Chaperone Ric-8A (Ric8a), Rattus norvegicus

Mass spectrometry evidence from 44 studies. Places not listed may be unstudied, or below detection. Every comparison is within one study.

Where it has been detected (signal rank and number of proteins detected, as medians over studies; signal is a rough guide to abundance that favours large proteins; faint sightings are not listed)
• Sertoli cells	no. 520 of 4400 (1 study)
• trigeminal ganglion	no. 1400 of 4800 (1 study)
• oligodendrocyte precursor cells	no. 1400 of 3400 (1 study)
• PC12 cells	no. 1500 of 2900 (2 studies, 1000 to 2000)
• cortical neurons	no. 2100 of 4700 (1 study)
• spinal cord	no. 2300 of 5500 (4 studies, 1200 to 3100)
• brain	no. 1900 of 3900 (3 studies, 820 to 2100)
• NR8383 cells	no. 2500 of 6000 (1 study)
• lung	no. 2800 of 7600 (2 studies, 2400 to 3200)
• hippocampus	no. 2400 of 5600 (5 studies, 1800 to 3700)
• kidney tubules	no. 2600 of 5900 (1 study)
• liver	no. 2100 of 3700 (5 studies, 730 to 2800)
• INS-1 832/13 cells	no. 2000 of 3200 (1 study)
• neurointermediate lobe of pituitary	no. 3100 of 7400 (2 studies, 2700 to 3400)
• cultured neuronal cells	no. 2800 of 6300 (1 study)
• lateral septum	no. 2200 of 3800 (1 study)
• heart	no. 3000 of 6500 (2 studies, 2900 to 3000)
• medial prefrontal cortex	no. 2500 of 4500 (1 study)
• kidney	no. 3200 of 7300 (3 studies, 2200 to 3400)
• INS-1E cells	no. 3800 of 10000 (1 study)
• frontal cortex	no. 2900 of 5800 (2 studies, 1700 to 4100)
• spermatids	no. 2500 of 4200 (1 study)
• spermatocytes	no. 2800 of 4300 (1 study)
• primitive heart tube	no. 3800 of 7100 (1 study)
• heart primordium	no. 3800 of 7200 (1 study)
• cerebellum molecular layer	no. 3500 of 5100 (1 study)
• INS-1 cells	no. 3500 of 5000 (1 study)
• left ventricle	no. 3600 of 5400 (1 study)
• glomerulus	no. 4000 of 6200 (1 study)
• left atrium	no. 3900 of 5600 (1 study)
• right atrium	no. 4000 of 5700 (1 study)
• bone marrow mesenchymal stromal cells	no. 4800 of 7300 (1 study)

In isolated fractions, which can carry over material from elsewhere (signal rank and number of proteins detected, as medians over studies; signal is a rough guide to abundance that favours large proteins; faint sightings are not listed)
• cultured neurons, membranes	no. 660 of 2300 (1 study)

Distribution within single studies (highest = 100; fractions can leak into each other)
• fractions of INS-1E cells: cytoplasm 100, whole 46, nucleus 17, membranes 5

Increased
• hearts of young Sprague-Dawley rats, males and females pooled | doxorubicin vs saline | 1.5× (n=6)

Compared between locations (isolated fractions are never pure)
• Rattus norvegicus INS-1E cells | cytoplasm vs total lysate | 1.7× higher (n=3)
• Rattus norvegicus INS-1E cells | membrane fraction vs total lysate | 12× lower (n=3)
• Rattus norvegicus INS-1E cells | nucleus vs total lysate | 2.9× lower (n=3)